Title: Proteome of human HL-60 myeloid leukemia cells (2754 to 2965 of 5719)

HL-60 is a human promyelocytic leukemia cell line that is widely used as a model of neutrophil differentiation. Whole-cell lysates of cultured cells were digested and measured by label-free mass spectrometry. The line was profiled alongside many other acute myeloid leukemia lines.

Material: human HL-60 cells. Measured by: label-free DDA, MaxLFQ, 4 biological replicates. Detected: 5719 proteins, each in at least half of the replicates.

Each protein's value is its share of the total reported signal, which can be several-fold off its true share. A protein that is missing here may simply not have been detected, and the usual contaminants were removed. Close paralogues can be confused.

rank	gene	abundance (ppm)
2754	GRK6	37
2755	IMP4	37
2756	TRMT61A	37
2757	ABCD1	37
2758	CYBA	37
2759	STAU1	37
2760	MFN2	37
2761	FLOT1	37
2762	NAGA	37
2763	ATG3	37
2764	ARHGEF18	37
2765	RNGTT	37
2766	LRCH4	37
2767	SEC24B	37
2768	TMED1	37
2769	LAMTOR3	37
2770	TERF2	37
2771	EEFSEC	37
2772	RAB18	37
2773	RRM2	37
2774	PIK3C3	37
2775	DPP9	37
2776	TRAF2	37
2777	CCDC12	37
2778	FAM50A	37
2779	ALG11	37
2780	GRIPAP1	36
2781	ARMC10	36
2782	APLP2	36
2783	HMGCL	36
2784	ACOT8	36
2785	BLM	36
2786	PTTG1IP	36
2787	KIF14	36
2788	CNOT10	36
2789	DHX8	36
2790	RAB4A	36
2791	ADISSP	36
2792	FNTA	36
2793	ANKRD44	36
2794	INTS7	36
2795	TKFC	36
2796	GMIP	36
2797	RIOK1	36
2798	PEF1	36
2799	LSM2	36
2800	SMAD4	36
2801	CDC123	36
2802	PPIE	36
2803	RACGAP1	36
2804	TMEM70	36
2805	NIF3L1	36
2806	GNL1	36
2807	MIX23	36
2808	ARID3A	36
2809	CD33	36
2810	NT5DC1	36
2811	POLA2	35
2812	CKAP2	35
2813	RSU1	35
2814	IBA57	35
2815	TK1	35
2816	MT-CYB	35
2817	TASOR	35
2818	CCDC93	35
2819	COG4	35
2820	RTF2	35
2821	UQCC2	35
2822	SH3GLB1	35
2823	GDE1	35
2824	VPS11	35
2825	GNA15	35
2826	PPM1F	35
2827	ATP6AP1	35
2828	CELF1	35
2829	GABPA	35
2830	AP3M1	35
2831	SLC25A20	35
2832	PLBD2	35
2833	PPP1R9B	35
2834	EFL1	35
2835	NCF4	35
2836	ANKLE2	35
2837	ATP11B	35
2838	PPP4R2	35
2839	MARK2	35
2840	CROCC	35
2841	PPME1	34
2842	MAP4K4	34
2843	NBEAL2	34
2844	REPS1	34
2845	SLC33A1	34
2846	EML3	34
2847	RBM34	34
2848	SMC5	34
2849	SIRPA	34
2850	GTF3C2	34
2851	MRPL41	34
2852	CLN6	34
2853	ARRB1	34
2854	BRD3	34
2855	GCSH	34
2856	SYNE1	34
2857	HERC4	34
2858	IMPA2	34
2859	PHRF1	34
2860	STK11IP	34
2861	KIFBP	34
2862	TOR3A	34
2863	MRPL22	34
2864	MT-ATP8	34
2865	DAP	34
2866	CSTF2	34
2867	ACBD6	34
2868	ZMYND8	34
2869	CIAO2B	34
2870	RPTOR	34
2871	PAIP1	34
2872	RP2	34
2873	NRBP1	34
2874	SATB1	34
2875	TIMM23/TIMM23B	34
2876	IGBP1	34
2877	UBAC2	34
2878	NUCB1	34
2879	POLG2	34
2880	IKBKG	34
2881	PNO1	34
2882	CDC45	34
2883	BPNT2	34
2884	TIA1	33
2885	POLR1F	33
2886	MRPS14	33
2887	TRIM21	33
2888	UBE4B	33
2889	APOOL	33
2890	TRMT11	33
2891	SSU72	33
2892	RANBP3	33
2893	CDK9	33
2894	SCAF11	33
2895	RPP30	33
2896	AGL	33
2897	HEATR5B	33
2898	ACY1	33
2899	PSTPIP2	33
2900	SPR	33
2901	INTS6	33
2902	WDR70	33
2903	ADD1	33
2904	RAD23A	33
2905	GPATCH4	33
2906	CHCHD6	33
2907	MGME1	33
2908	NOM1	33
2909	UBA5	33
2910	ARFGEF2	33
2911	ABHD12	33
2912	ALDH16A1	33
2913	EHMT2	33
2914	WASHC4	33
2915	MRPL55	33
2916	ISG15	33
2917	GTF2H2/GTF2H2C	33
2918	KMT2A	33
2919	TMEM38B	33
2920	ASPH	33
2921	QRSL1	33
2922	UBR7	32
2923	HGS	32
2924	CCDC88A	32
2925	ALKBH2	32
2926	ABRAXAS2	32
2927	CHAF1A	32
2928	HECTD1	32
2929	EXOSC9	32
2930	TMEM209	32
2931	KLHL6	32
2932	RUSF1	32
2933	COG7	32
2934	SLC19A1	32
2935	ARL6IP5	32
2936	LIMA1	32
2937	ZNRD2	32
2938	TRIM56	32
2939	RBM19	32
2940	NBN	32
2941	LZTFL1	32
2942	LYPLAL1	32
2943	KRAS	32
2944	LOXL3	32
2945	INTS2	32
2946	TMEM161A	32
2947	INTS14	32
2948	MAK16	32
2949	MED1	32
2950	ENG	32
2951	AK6	32
2952	NOL8	32
2953	CDK5	32
2954	MYADM	32
2955	PPP1R14B	32
2956	APAF1	32
2957	CEBPE	32
2958	EED	32
2959	LMAN2L	32
2960	UBLCP1	32
2961	ACTR8	32
2962	IL1RAP	32
2963	ASF1A	31
2964	NAPRT	31
2965	KIAA2013	31